## Ptpa – Serine/threonine-protein phosphatase 2A activator in Rattus norvegicus

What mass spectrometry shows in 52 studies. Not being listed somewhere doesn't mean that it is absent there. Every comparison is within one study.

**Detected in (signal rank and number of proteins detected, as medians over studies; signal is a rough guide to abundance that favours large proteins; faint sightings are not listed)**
* spermatids [rank 48 of 4200 (1 study)]
* spermatocytes [rank 55 of 4300 (1 study)]
* testis [rank 260 of 4400 (2 studies, 140 to 370)]
* cerebellar white matter [rank 330 of 4900 (1 study)]
* cerebellum molecular layer [rank 390 of 5100 (1 study)]
* Sertoli cells [rank 510 of 4400 (1 study)]
* trigeminal ganglion [rank 540 of 4800 (1 study)]
* neurointermediate lobe of pituitary [rank 740 of 7000 (1 study)]
* brain [rank 530 of 3300 (5 studies, 500 to 790)]
* INS-1E cells [rank 960 of 10000 (1 study)]
* lung [rank 900 of 7600 (2 studies, 400 to 1400)]
* hippocampus [rank 790 of 4000 (7 studies, 630 to 980)]
* cochlea [rank 600 of 2000 (1 study)]
* thymus [rank 840 of 3800 (1 study)]
* spinal cord [rank 1100 of 6700 (2 studies, 790 to 1400)]
* PC12 cells [rank 840 of 3700 (2 studies, 300 to 1400)]
* cerebral cortex [rank 870 of 3900 (1 study)]
* frontal cortex [rank 1100 of 4800 (1 study)]
* heart primordium [rank 1400 of 7200 (1 study)]
* heart left ventricle [rank 1000 of 3400 (3 studies, 980 to 1700)]
* right atrium [rank 1300 of 5700 (1 study)]
* primitive heart tube [rank 1500 of 7100 (1 study)]
* nucleus accumbens [rank 1300 of 5900 (2 studies, 1200 to 1500)]
* medial prefrontal cortex [rank 1200 of 4500 (1 study)]
* urine [rank 780 of 1900 (1 study)]
* right ventricle [rank 1300 of 5300 (1 study)]
* left atrium [rank 1400 of 5600 (1 study)]
* astrocytes [rank 540 of 780 (1 study)]
* left ventricle [rank 1400 of 5400 (1 study)]
* NR8383 cells [rank 1500 of 6000 (1 study)]
* cardiomyocytes [rank 1300 of 4000 (1 study)]
* liver [rank 1400 of 4600 (3 studies, 920 to 1500)]
* plantaris muscle [rank 680 of 1100 (1 study)]
* kidney [rank 1600 of 6200 (4 studies, 1300 to 2000)]
* heart [rank 1400 of 4600 (5 studies, 1200 to 2500)]
* bone marrow mesenchymal stromal cells [rank 2000 of 7300 (1 study)]
* glomerulus [rank 1900 of 6200 (1 study)]
* kidney tubules [rank 1900 of 5900 (1 study)]
* colon [rank 1000 of 1800 (1 study)]
* submandibular gland [rank 1800 of 4700 (1 study)]
* visual cortex [rank 1200 of 1900 (1 study)]
* skeletal muscle [rank 1700 of 3400 (1 study)]
* atrial cardiomyocytes [rank 2700 of 4400 (1 study)]

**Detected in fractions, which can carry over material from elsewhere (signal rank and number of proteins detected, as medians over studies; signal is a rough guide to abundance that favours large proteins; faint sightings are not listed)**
* INS-1E cells, cytoplasm [rank 450 of 6800 (1 study)]

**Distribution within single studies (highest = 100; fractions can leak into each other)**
* testis 100, lung 21, skeletal muscle 14, kidney 14
* fractions of INS-1E cells: cytoplasm 100, whole 31, nucleus 1, membranes 1

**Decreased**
* angiotumoroid (tumor cells plus microvascular fragments) vs tumor cell spheroid, in angiotumoroids of primary rat breast tumor cells co-cultured with adipose-derived microvascular fragments in low-attachment culture vs spheroids of primary rat breast tumor cells grown in low-attachment culture: 1.7× (n=4)

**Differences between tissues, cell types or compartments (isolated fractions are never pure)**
* brain vs liver, in Rattus norvegicus: 4.1× higher (n=3)
* defect callus with scaffold vs contralateral bone, diabetic rats, 21 days, in femoral bone tissue of rats: 1.6× lower (n=4)
* cytoplasm vs total lysate, in Rattus norvegicus INS-1E cells: 2.4× higher (n=3)
* membrane fraction vs total lysate, in Rattus norvegicus INS-1E cells: 72× lower (n=3)
* nucleus vs total lysate, in Rattus norvegicus INS-1E cells: 33× lower (n=3)
* testis vs kidney, in Rattus norvegicus: 7.4× higher (n=4)
* testis vs liver, in Rattus norvegicus: 7.5× higher (n=3)